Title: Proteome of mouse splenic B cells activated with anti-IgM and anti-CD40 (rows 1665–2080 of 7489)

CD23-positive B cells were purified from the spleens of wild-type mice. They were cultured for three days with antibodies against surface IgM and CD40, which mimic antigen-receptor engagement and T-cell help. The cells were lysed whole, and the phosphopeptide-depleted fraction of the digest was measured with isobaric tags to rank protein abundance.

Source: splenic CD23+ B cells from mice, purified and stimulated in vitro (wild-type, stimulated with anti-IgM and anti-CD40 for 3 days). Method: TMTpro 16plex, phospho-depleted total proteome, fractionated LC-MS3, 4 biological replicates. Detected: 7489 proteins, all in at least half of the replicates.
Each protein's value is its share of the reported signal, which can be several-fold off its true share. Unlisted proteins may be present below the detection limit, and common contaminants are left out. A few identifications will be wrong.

Prpf18 (Pre-mRNA-splicing factor 18): 0.018%; Mios (GATOR2 complex protein MIOS): 0.018%; Rbm27 (RNA-binding protein 27): 0.018%; Ifi211 (Interferon-activable protein 211): 0.018%; Dgkd (Diacylglycerol kinase delta): 0.018%; Sf1 (Splicing factor 1): 0.018%; Sec23a (Protein transport protein Sec23A): 0.018%; Isyna1 (Inositol-3-phosphate synthase 1): 0.018%; Rap1a (Ras-related protein Rap-1A): 0.018%; Pms2 (Mismatch repair endonuclease PMS2): 0.018%; Srsf1 (Serine/arginine-rich splicing factor 1): 0.018%; Cyld (Deubiquitinating enzyme CYLD): 0.018%; Cnot9 (CCR4-NOT transcription complex subunit 9): 0.018%; Cacybp (Calcyclin-binding protein): 0.018%; Atp6v1h (V-type proton ATPase subunit H): 0.018%; Rps20 (40S ribosomal protein S20): 0.018%; Casp2 (Caspase-2): 0.018%; Rnf31 (RBR-type E3 ubiquitin transferase): 0.018%; Prdx2 (Peroxiredoxin-2): 0.018%; Gbp3 (Guanylate-binding protein 3): 0.018%; Parg (Poly(ADP-ribose) glycohydrolase): 0.018%; Tonsl (NF-kappa-B inhibitor-like protein 2): 0.018%; Jak2 (Tyrosine-protein kinase JAK2): 0.018%; Trappc10 (Trafficking protein particle complex subunit 10): 0.018%.
Gcc1 (GRIP and coiled-coil domain-containing protein 1): 0.018%; Pura (Transcriptional activator protein Pur-alpha): 0.018%; Pkn2 (Serine/threonine-protein kinase N2): 0.018%; Tgs1 (Trimethylguanosine synthase): 0.017%; Rps8 (Small ribosomal subunit protein eS8): 0.017%; Wtap (Female-lethal(2)D homolog): 0.017%; Larp4 (La-related protein 4): 0.017%; Nt5dc1 (5'-nucleotidase domain-containing protein 1): 0.017%; Vps33a (Vacuolar protein sorting-associated protein 33A): 0.017%; Rfc2 (Replication factor C subunit 2): 0.017%; Mri1 (Methylthioribose-1-phosphate isomerase): 0.017%; Smarce1 (SWI/SNF-related matrix-associated actin-dependent regulator of chromatin subfamily E member 1): 0.017%; Grk2 (G protein-coupled receptor kinase): 0.017%; Taf6 (Transcription initiation factor TFIID subunit 6): 0.017%; Hibadh (3-hydroxyisobutyrate dehydrogenase, mitochondrial): 0.017%; Trnt1 (CCA tRNA nucleotidyltransferase 1, mitochondrial): 0.017%; Ttc7a (Tetratricopeptide repeat protein 7A): 0.017%; Qrich1 (Glutamine-rich protein 1): 0.017%; Stxbp2 (Syntaxin binding protein Munc18-2): 0.017%; Mov10 (RNA helicase): 0.017%; Ube3a (Ubiquitin-protein ligase E3A): 0.017%; Ubp1 (Upstream-binding protein 1): 0.017%; Gne (Bifunctional UDP-N-acetylglucosamine 2-epimerase/N-acetylmannosamine kinase): 0.017%; Tpx2 (Targeting protein for Xklp2): 0.017%.
Thg1l (Probable tRNA(His) guanylyltransferase): 0.017%; Atad2 (ATPase family AAA domain-containing protein 2): 0.017%; Trim30a (Tripartite motif-containing protein 30A): 0.017%; Ddost (Dolichyl-diphosphooligosaccharide--protein glycosyltransferase 48 kDa subunit): 0.017%; Chd7 (Chromodomain-helicase-DNA-binding protein 7): 0.017%; Picalm (MKIAA4114 protein): 0.017%; Cog7 (Component of oligomeric Golgi complex 7): 0.017%; Cdk2 (Cyclin-dependent kinase 2): 0.017%; Stmn1 (Stathmin): 0.017%; Cops6 (COP9 signalosome complex subunit 6): 0.017%; Zfyve26 (Zinc finger FYVE domain-containing protein 26): 0.017%; Mrps22 (Small ribosomal subunit protein mS22): 0.017%; Nckipsd (NCK-interacting protein with SH3 domain): 0.017%; Fcrla (Fc receptor-like A): 0.017%; Naglu (Alpha-N-acetylglucosaminidase): 0.017%; Lrmp (Lymphoid-restricted membrane protein): 0.017%; Nt5c (5'(3')-deoxyribonucleotidase, cytosolic type): 0.017%; Arfgap2 (ADP-ribosylation factor GTPase-activating protein 2): 0.017%; Ddx10 (Probable ATP-dependent RNA helicase DDX10): 0.017%; Snx1 (Sorting nexin-1): 0.017%; Gtf3c3 (General transcription factor IIIC, polypeptide 3): 0.017%; Mcmbp (Mini-chromosome maintenance complex-binding protein): 0.017%; Strn (Striatin): 0.017%; Tial1 (Uncharacterized protein): 0.017%.
Zpr1 (Zinc finger protein ZPR1): 0.017%; Madd (MAP kinase-activating death domain protein): 0.017%; Sec63 (Translocation protein SEC63 homolog): 0.017%; Pask (PAS domain-containing serine/threonine-protein kinase): 0.017%; Setd3 (Actin-histidine N-methyltransferase): 0.017%; Ppme1 (Protein phosphatase methylesterase 1): 0.017%; Rcn2 (Uncharacterized protein): 0.017%; Faf1 (FAS-associated factor 1): 0.017%; Ncoa7 (Nuclear receptor coactivator 7): 0.017%; Exoc4 (Exocyst complex component 4): 0.017%; Cpsf6 (Cleavage and polyadenylation specificity factor subunit 6): 0.017%; Rpa2 (Replication protein A2): 0.017%; Gvin3 (Interferon-induced very large GTPase 1): 0.017%; Cabin1 (Calcineurin binding protein 1): 0.017%; Efhd2 (EF-hand domain-containing protein D2): 0.017%; Ahdc1 (Transcription factor Gibbin): 0.017%; Coro1b (Coronin-1B): 0.017%; Cmtr1 (Cap-specific mRNA (nucleoside-2'-O-)-methyltransferase 1): 0.017%; Rasgrp3 (MKIAA0846 protein): 0.017%; Pip5k1c (Phosphatidylinositol 4-phosphate 5-kinase type-1 gamma): 0.017%; Srsf4 (Serine/arginine-rich-splicing factor 4): 0.017%; Metap1 (Methionine aminopeptidase 1): 0.017%; Srcap (Snf2-related CREBBP activator protein): 0.017%; Rbbp5 (Retinoblastoma-binding protein 5): 0.017%.
Trmt10c (tRNA methyltransferase 10 homolog C): 0.017%; Sp100 (Uncharacterized protein): 0.017%; Hars2 (Histidine--tRNA ligase, mitochondrial): 0.017%; Dgcr8 (Microprocessor complex subunit DGCR8): 0.017%; Snx9 (Sorting nexin-9): 0.017%; Plcl2 (Inactive phospholipase C-like protein 2): 0.017%; Zfc3h1 (Zinc finger, C3H1-type-containing): 0.017%; Rbm5 (RNA-binding protein 5): 0.017%; Got1 (Aspartate aminotransferase, cytoplasmic): 0.017%; Malt1 (Mucosa-associated lymphoid tissue lymphoma translocation protein 1 homolog): 0.017%; Trip13 (Pachytene checkpoint protein 2 homolog): 0.017%; Plekha2 (Pleckstrin homology domain-containing family A member 2): 0.017%; Stat4 (Signal transducer and activator of transcription): 0.017%; Tm9sf2 (Transmembrane 9 superfamily member): 0.017%; Anapc5 (Anaphase-promoting complex subunit 5): 0.017%; Pdcd10 (Programmed cell death protein 10): 0.017%; Iah1 (Isoamyl acetate-hydrolyzing esterase 1 homolog): 0.017%; Cog2 (Conserved oligomeric Golgi complex subunit 2): 0.017%; Chm (Rab proteins geranylgeranyltransferase component A): 0.017%; Arfgap1 (ADP-ribosylation factor GTPase-activating protein 1): 0.017%; Uchl3 (Ubiquitin carboxyl-terminal hydrolase): 0.017%; Bend3 (BEN domain-containing protein 3): 0.017%; Samm50 (Sorting and assembly machinery component 50 homolog): 0.017%; Elp2 (Elongator complex protein 2): 0.017%.
Dcps (m7GpppX diphosphatase): 0.017%; Ibtk (Inhibitor of Bruton tyrosine kinase): 0.017%; Pccb (Propionyl-CoA carboxylase beta chain, mitochondrial): 0.017%; Ripk1 (Receptor-interacting serine/threonine-protein kinase 1): 0.017%; Armc8 (Armadillo repeat-containing protein 8): 0.017%; Cdk17 (Cyclin-dependent kinase 17): 0.017%; Pak1ip1 (p21-activated protein kinase-interacting protein 1): 0.017%; Irf8 (Icsbp1 protein): 0.017%; Wdr46 (WD repeat-containing protein 46): 0.017%; Ralgapa1 (Ral GTPase-activating protein subunit alpha-1): 0.017%; Mia2 (Melanoma inhibitory activity protein 2): 0.017%; Txndc5 (Thioredoxin domain-containing protein 5): 0.017%; Tlr9 (Toll-like receptor 9): 0.017%; Lipe (Hormone-sensitive lipase): 0.017%; Inpp4b (Phosphatidylinositol-3,4-bisphosphate 4-phosphatase): 0.017%; Grpel1 (GrpE protein homolog 1, mitochondrial): 0.017%; Zmym3 (Zinc finger MYM-type protein 3): 0.017%; Vapa (Vesicle-associated membrane protein-associated protein A): 0.017%; Dnajb1 (J domain-containing protein): 0.017%; Secisbp2 (Selenocysteine insertion sequence-binding protein 2): 0.017%; Arhgap9 (Rho GTPase-activating protein 9): 0.017%; Dus3l (tRNA-dihydrouridine(47) synthase): 0.017%; Kpna4 (IBB domain-containing protein): 0.017%; Spr (Sepiapterin reductase): 0.017%.
Dffa (DNA fragmentation factor subunit alpha): 0.017%; Eci1 (Enoyl-CoA delta isomerase 1, mitochondrial): 0.017%; Arih1 (E3 ubiquitin-protein ligase ARIH1): 0.017%; Mrps7 (Small ribosomal subunit protein uS7m): 0.017%; Bphl (AB hydrolase-1 domain-containing protein): 0.017%; Gemin4 (Gem (Nuclear organelle) associated protein 4): 0.017%; Snx6 (Sorting nexin-6): 0.017%; Ddi2 (Protein DDI1 homolog 2): 0.017%; Ube2n (Ubiquitin-conjugating enzyme E2 N): 0.017%; Rps25 (40S ribosomal protein S25): 0.017%; Nrbp1 (Protein kinase domain-containing protein): 0.017%; Atg2b (Autophagy-related protein 2 homolog B): 0.016%; Strip1 (Striatin-interacting protein 1): 0.016%; Ecd (Protein ecdysoneless homolog): 0.016%; Nup62 (Nsp1_C domain-containing protein): 0.016%; Rfc5 (AAA domain-containing protein): 0.016%; Tnpo2 (Importin N-terminal domain-containing protein): 0.016%; Mad1l1 (Mitotic spindle assembly checkpoint protein MAD1): 0.016%; Gmeb1 (Glucocorticoid modulatory element-binding protein 1): 0.016%; Pacsin2 (Protein kinase C and casein kinase substrate in neurons protein 2): 0.016%; Ankmy2 (Ankyrin repeat and MYND domain-containing protein 2): 0.016%; Zfp217 (Zinc finger protein 217): 0.016%; Rpl12 (60S ribosomal protein L12): 0.016%; Hexb (Beta-hexosaminidase subunit beta): 0.016%.
Acads (Short-chain specific acyl-CoA dehydrogenase, mitochondrial): 0.016%; Scyl1 (N-terminal kinase-like protein): 0.016%; Pip4k2b (Uncharacterized protein): 0.016%; Naa50 (N-alpha-acetyltransferase 50): 0.016%; Slc4a1ap (Solute carrier family 4 (anion exchanger), member 1, adaptor protein): 0.016%; Nherf1 (Na(+)/H(+) exchange regulatory cofactor NHE-RF1): 0.016%; Actr10 (Actin-related protein 10): 0.016%; Hadh (Hydroxyacyl-coenzyme A dehydrogenase, mitochondrial): 0.016%; Cpt2 (Carnitine O-palmitoyltransferase 2, mitochondrial): 0.016%; Hdgfl2 (Hepatoma-derived growth factor-related protein 2): 0.016%; Scp2 (Sterol carrier protein 2): 0.016%; Cdk7 (Cell division protein kinase 7): 0.016%; Dcaf1 (DDB1- and CUL4-associated factor 1): 0.016%; Wdr73 (Integrator complex assembly factor WDR73): 0.016%; Sik3 (Serine/threonine-protein kinase SIK3): 0.016%; Dap3 (28S ribosomal protein S29, mitochondrial): 0.016%; Csnk1a1 (Protein kinase domain-containing protein): 0.016%; Eif3f (Eukaryotic translation initiation factor 3 subunit F): 0.016%; Marf1 (Meiosis regulator and mRNA stability factor 1): 0.016%; Mtf2 (Metal-response element-binding transcription factor 2): 0.016%; Cd44 (CD44 antigen): 0.016%; Wdr45 (WD repeat domain phosphoinositide-interacting protein 4): 0.016%; Ndufs2 (NADH dehydrogenase [ubiquinone] iron-sulfur protein 2, mitochondrial): 0.016%; Wasf2 (Actin-binding protein WASF2): 0.016%.
Med1 (Mediator of RNA polymerase II transcription subunit 1): 0.016%; Tuba4a (Tubulin alpha chain): 0.016%; Ptpn1 (Tyrosine-protein phosphatase non-receptor type): 0.016%; Man2c1 (Alpha-mannosidase): 0.016%; Ptcd3 (Small ribosomal subunit protein mS39): 0.016%; Eif6 (Eukaryotic translation initiation factor 6): 0.016%; Aftph (Aftiphilin): 0.016%; Zc3h7b (Zinc finger CCCH type-containing 7B): 0.016%; Mark3 (MAP/microtubule affinity-regulating kinase 3): 0.016%; Cog5 (Conserved oligomeric Golgi complex subunit 5): 0.016%; Orc3 (Origin recognition complex subunit 3): 0.016%; Cand2 (Cullin-associated NEDD8-dissociated protein 2): 0.016%; Ralgapb (Ral GTPase-activating protein subunit beta): 0.016%; Mta3 (Metastasis-associated protein MTA3): 0.016%; Exoc1 (Exocyst complex component 1): 0.016%; Rab11b (RAB11B protein): 0.016%; Zhx2 (Uncharacterized protein): 0.016%; Nbeal2 (Neurobeachin-like protein 2): 0.016%; Ppp1r18 (Phostensin): 0.016%; Dtymk (Thymidylate kinase): 0.016%; Gns (N-acetylglucosamine-6-sulfatase): 0.016%; Ugdh (UDP-glucose 6-dehydrogenase): 0.016%; Chaf1a (Chromatin assembly factor 1 subunit A): 0.016%; Zmym4 (Zinc finger MYM-type protein 4): 0.016%.
Rps16 (Small ribosomal subunit protein uS9): 0.016%; Bop1 (Ribosome biogenesis protein BOP1): 0.016%; Ehhadh (Peroxisomal bifunctional enzyme): 0.016%; Vps16 (Vacuolar protein sorting-associated protein 16 homolog): 0.016%; Ly6d (Lymphocyte antigen 6D): 0.016%; Cic (Protein capicua homolog): 0.016%; Cbfb (Core-binding factor subunit beta): 0.016%; Apex1 (DNA repair nuclease/redox regulator APEX1): 0.016%; Ptbp3 (Polypyrimidine tract-binding protein 3): 0.016%; Nudt9 (ADP-ribose pyrophosphatase, mitochondrial): 0.016%; Pip4k2c (Phosphatidylinositol 5-phosphate 4-kinase type-2 gamma): 0.016%; Psmd6 (26S proteasome non-ATPase regulatory subunit 6): 0.016%; Polr1b (DNA-directed RNA polymerase I subunit RPA2): 0.016%; Tlk1 (Serine/threonine-protein kinase tousled-like 1): 0.016%; Vps33b (Uncharacterized protein): 0.016%; Yme1l1 (ATP-dependent zinc metalloprotease YME1L1): 0.016%; Map2k3 (Protein kinase domain-containing protein): 0.016%; Ehmt1 (Histone-lysine N-methyltransferase EHMT1): 0.016%; Irf2bp2 (Interferon regulatory factor 2-binding protein 2): 0.016%; Ptma (Prothymosin alpha): 0.016%; Cpne3 (Copine-3): 0.016%; Dnajc1 (DnaJ homolog subfamily C member 1): 0.016%; Tbl1x (F-box-like/WD repeat-containing protein TBL1X): 0.016%; gag-pol (Integrase): 0.016%.
Dhfr (Dihydrofolate reductase): 0.016%; Top3b (DNA topoisomerase): 0.016%; Rfc3 (AAA domain-containing protein): 0.016%; Cep192 (Centrosomal protein 192): 0.016%; Baz2b (Bromodomain adjacent to zinc finger domain protein 2B): 0.016%; Nedd1 (Protein NEDD1): 0.016%; Rxrb (Retinoic acid receptor RXR-beta): 0.016%; Anapc4 (Anaphase-promoting complex subunit 4): 0.016%; Cwc27 (Spliceosome-associated protein CWC27 homolog): 0.016%; Mapk1 (Mitogen-activated protein kinase 1): 0.016%; Trmt5 (tRNA (guanine(37)-N(1))-methyltransferase): 0.016%; Msto1 (Protein misato homolog 1): 0.016%; Kif21b (Kinesin-like protein KIF21B): 0.016%; Ergic1 (MKIAA1181 protein): 0.016%; Adgre5 (Adhesion G protein-coupled receptor E5): 0.016%; Pelp1 (Modulator of non-genomic activity of estrogen receptor): 0.016%; Tdp1 (Tdp1 protein): 0.016%; Rbm28 (RNA-binding protein 28): 0.016%; Txlna (Uncharacterized protein): 0.016%; Aimp2 (Aminoacyl tRNA synthase complex-interacting multifunctional protein 2): 0.016%; Stxbp3 (Syntaxin-binding protein 3): 0.016%; Zc3h14 (Zinc finger CCCH domain-containing protein 14): 0.016%; Atad3a (ATPase family AAA domain-containing protein 3A): 0.016%; Pcyt2 (CTP:phosphoethanolamine cytidylyltransferase): 0.016%.
Ncor2 (Nuclear receptor corepressor 2): 0.016%; Manba (Beta-mannosidase): 0.016%; Sel1l (Sel-1 suppressor of lin-12-like (C. elegans)): 0.016%; Tnks1bp1 (182 kDa tankyrase-1-binding protein): 0.016%; Atg3 (Ubiquitin-like-conjugating enzyme ATG3): 0.016%; Nit2 (Omega-amidase NIT2): 0.016%; Smu1 (WD40 repeat-containing protein SMU1): 0.016%; Map2k6 (Protein kinase domain-containing protein): 0.016%; Rbm33 (RNA-binding protein 33): 0.016%; Elmo2 (Engulfment and cell motility protein 2): 0.016%; Orc1 (Origin recognition complex subunit 1): 0.016%; Mrps9 (Small ribosomal subunit protein uS9m): 0.016%; Keap1 (Kelch-like ECH-associated protein 1): 0.016%; Dbr1 (Lariat debranching enzyme): 0.016%; Fnbp4 (Formin-binding protein 4): 0.016%; Pus10 (tRNA pseudouridine synthase Pus10): 0.016%; Pxk (PX domain-containing protein kinase-like protein): 0.016%; Clybl (Citramalyl-CoA lyase, mitochondrial): 0.016%; Fgd3 (FYVE, RhoGEF and PH domain-containing protein 3): 0.016%; Zc3hc1 (Nuclear-interacting partner of ALK): 0.016%; Xpo6 (Exportin-6): 0.016%; Aldh16a1 (Aldehyde dehydrogenase family 16 member A1): 0.015%; Mre11a (Double-strand break repair protein): 0.015%; Psd4 (PH and SEC7 domain-containing protein 4): 0.015%.
Trmt6 (tRNA (adenine(58)-N(1))-methyltransferase non-catalytic subunit TRM6): 0.015%; Rcl1 (RNA 3'-terminal phosphate cyclase-like protein): 0.015%; Rpl34 (Large ribosomal subunit protein eL34): 0.015%; Mtmr3 (Phosphatidylinositol-3,5-bisphosphate 3-phosphatase MTMR3): 0.015%; Kdm2b ([Histone H3]-dimethyl-L-lysine(36) demethylase): 0.015%; Limk2 (LIM domain kinase 2): 0.015%; Tpt1 (Translationally-controlled tumor protein): 0.015%; Ppa2 (Inorganic pyrophosphatase 2, mitochondrial): 0.015%; Rab2a (Ras-related protein Rab-2A): 0.015%; Cyp51a1 (Lanosterol 14-alpha demethylase): 0.015%; Ehbp1l1 (EH domain-binding protein 1-like protein 1): 0.015%; Map3k5 (Mitogen-activated protein kinase kinase kinase 5): 0.015%; Erc1 (ELKS/Rab6-interacting/CAST family member 1): 0.015%; Tmod3 (Tropomodulin-3): 0.015%; Ampd2 (AMP deaminase 2): 0.015%; Akt1 (Uncharacterized protein): 0.015%; Rgs14 (Regulator of G-protein signaling 14): 0.015%; Mrpl46 (Large ribosomal subunit protein mL46): 0.015%; Cwc22 (Pre-mRNA-splicing factor CWC22 homolog): 0.015%; Cdk19 (Cdc2l6 protein): 0.015%; Sod2 (Superoxide dismutase [Mn], mitochondrial): 0.015%; Ppfibp2 (Liprin-beta-2): 0.015%; Arhgap1 (Uncharacterized protein): 0.015%; Syne3 (Nesprin-3): 0.015%.
Phf2 (Lysine-specific demethylase PHF2): 0.015%; Zfp292 (Zinc finger protein 292): 0.015%; Hmmr (Hyaluronan mediated motility receptor): 0.015%; Snrnp40 (U5 small nuclear ribonucleoprotein 40 kDa protein): 0.015%; Hspbp1 (Hsp70-binding protein 1): 0.015%; Znf280c (Zinc finger protein 280C): 0.015%; Dnajc8 (DnaJ (Hsp40) homolog, subfamily C, member 8): 0.015%; Mrps31 (Small ribosomal subunit protein mS31): 0.015%; Asl (Argininosuccinate lyase): 0.015%; Cep350 (Centrosome-associated protein 350): 0.015%; Ppfia1 (Ppfia1 protein): 0.015%; Aatf (Protein AATF): 0.015%; Rhot2 (Mitochondrial Rho GTPase 2): 0.015%; Gfm2 (Ribosome-releasing factor 2, mitochondrial): 0.015%; Ppm1b (Protein-serine/threonine phosphatase): 0.015%; Pycard (Apoptosis-associated speck-like protein containing CARD): 0.015%; Ints11 (Cleavage and polyadenylation-specific factor 3-like protein): 0.015%; Rpl15 (Ribosomal protein L15): 0.015%; Casp8 (Uncharacterized protein): 0.015%; Parp3 (Protein mono-ADP-ribosyltransferase PARP3): 0.015%; Tyw1 (S-adenosyl-L-methionine-dependent tRNA 4-demethylwyosine synthase TYW1): 0.015%; Ppp4r1 (Serine/threonine-protein phosphatase 4 regulatory subunit 1): 0.015%; Rrm2 (Uncharacterized protein): 0.015%; Smarcal1 (SWI/SNF-related matrix-associated actin-dependent regulator of chromatin subfamily A-like protein 1): 0.015%.
Setd1a (Histone-lysine N-methyltransferase SETD1A): 0.015%; Magohb (Protein mago nashi homolog 2): 0.015%; Cactin (Splicing factor Cactin): 0.015%; Cd47 (Integrin-associated protein): 0.015%; Slc12a6 (Solute carrier family 12 member 6): 0.015%; Dctn2 (Uncharacterized protein): 0.015%; Rfc4 (Replication factor C subunit 4): 0.015%; H1f3 (H15 domain-containing protein): 0.015%; Kyat3 (Kynurenine--oxoglutarate transaminase 3): 0.015%; Mccc2 (Methylcrotonoyl-CoA carboxylase beta chain, mitochondrial): 0.015%; Tsc1 (Hamartin): 0.015%; Stat2 (Signal transducer and activator of transcription): 0.015%; Pdap1 (PDGFA associated protein 1): 0.015%; Jade2 (E3 ubiquitin-protein ligase Jade-2): 0.015%; Aldh4a1 (Delta-1-pyrroline-5-carboxylate dehydrogenase, mitochondrial): 0.015%; Inpp1 (Inositol polyphosphate 1-phosphatase): 0.015%; Adrm1 (Proteasomal ubiquitin receptor ADRM1): 0.015%; Mpp6 (Membrane protein, palmitoylated 6 (MAGUK p55 subfamily member 6)): 0.015%; Prkaa1 (Acetyl-CoA carboxylase kinase): 0.015%; Akr1a1 (Alcohol dehydrogenase): 0.015%; Prkag1 (5'-AMP-activated protein kinase subunit gamma-1): 0.015%; Usp10 (Ubiquitin carboxyl-terminal hydrolase 10): 0.015%; Hspa4l (Heat shock 70 kDa protein 4L): 0.015%; H2-DMb2 (H2-M beta 2): 0.015%.
Armt1 (Damage-control phosphatase ARMT1): 0.015%; Lss (Lanosterol synthase): 0.015%; Mrpl11 (Large ribosomal subunit protein uL11m): 0.015%; Npepl1 (Probable aminopeptidase NPEPL1): 0.015%; Tor1aip1 (Torsin-1A-interacting protein 1): 0.015%; Noc3l (Nucleolar complex protein 3 homolog): 0.015%; Card6 (Caspase recruitment domain family, member 6): 0.015%; Frg1 (FSHD Region Gene 1 protein): 0.015%; Wdr48 (WD repeat-containing protein 48): 0.015%; Lemd3 (Inner nuclear membrane protein Man1): 0.015%; Cxxc1 (CXXC-type zinc finger protein 1): 0.015%; Atp5pd (ATP synthase peripheral stalk subunit d, mitochondrial): 0.015%; Ddx51 (ATP-dependent RNA helicase DDX51): 0.015%; Alcam (Activated leukocyte cell adhesion molecule): 0.015%; Tut7 (Terminal uridylyltransferase 7): 0.015%; Gnl1 (Guanine nucleotide-binding protein-like 1): 0.015%; Ewsr1 (RNA-binding protein EWS): 0.015%; Pspc1 (Paraspeckle component 1): 0.015%; Prdx3 (Thioredoxin-dependent peroxide reductase, mitochondrial): 0.015%; Rbmx (RNA-binding motif protein, X chromosome): 0.015%; Plcb2 (1-phosphatidylinositol 4,5-bisphosphate phosphodiesterase): 0.015%; Sfswap (Splicing factor, suppressor of white-apricot homolog): 0.015%; Tsn (Translin): 0.015%; Grwd1 (Glutamate-rich WD repeat-containing protein 1): 0.015%.
Atp6v1e1 (V-type proton ATPase subunit E 1): 0.015%; Ap2m1 (AP-2 complex subunit mu): 0.015%; Ube2i (SUMO-conjugating enzyme UBC9): 0.015%; Ahcyl2 (Putative adenosylhomocysteinase 3): 0.015%; Riok3 (Serine/threonine-protein kinase RIO3): 0.015%; Pgls (6-phosphogluconolactonase): 0.015%; Trim12c (Tripartite motif-containing 12C): 0.015%; Tmed2 (Transmembrane emp24 domain-containing protein 2): 0.015%; Gtf3c5 (Uncharacterized protein): 0.015%; Cep57 (Centrosomal protein of 57 kDa): 0.015%; Nudcd3 (NudC-like protein): 0.015%; Srsf6 (Serine/arginine-rich splicing factor 6): 0.015%; Phlpp1 (PH domain leucine-rich repeat-containing protein phosphatase 1): 0.015%; Sfxn1 (Sideroflexin-1): 0.015%; Adprh (Uncharacterized protein): 0.015%; Lrrc8c (Volume-regulated anion channel subunit LRRC8C): 0.015%; Ddx54 (ATP-dependent RNA helicase DDX54): 0.015%; Acy1 (N-acyl-L-amino-acid amidohydrolase): 0.015%; Utp15 (U3 small nucleolar RNA-associated protein 15 homolog): 0.015%; Abcd3 (Uncharacterized protein): 0.015%; Eif2ak2 (Interferon-induced, double-stranded RNA-activated protein kinase): 0.015%; Scaf4 (SR-related and CTD-associated factor 4): 0.015%; Mms22l (Methyl methanesulfonate-sensitivity protein 22-like): 0.015%; Kdm5b (Lysine-specific demethylase 5B): 0.015%.
Fmr1 (Synaptic functional regulator FMR1): 0.015%; Hgs (Hepatocyte growth factor-regulated tyrosine kinase substrate): 0.015%; Cog4 (Conserved oligomeric Golgi complex subunit 4): 0.015%; Ero1a (Ero1l protein): 0.015%; Ube4a (Ubiquitin conjugation factor E4 A): 0.015%; Psat1 (Phosphoserine aminotransferase): 0.015%; Vps11 (Vacuolar protein sorting-associated protein 11 homolog): 0.015%; Lman2 (Vesicular integral-membrane protein VIP36): 0.015%.